Bos taurus CHPF (Hexosyltransferase)

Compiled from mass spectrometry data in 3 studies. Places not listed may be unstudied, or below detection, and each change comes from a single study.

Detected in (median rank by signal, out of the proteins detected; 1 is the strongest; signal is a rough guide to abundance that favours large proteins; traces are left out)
- testis	#1400 of 4400 (1 study)
- granulosa cells	#1800 of 4100 (1 study)
- myoblasts	#2100 of 4800 (1 study)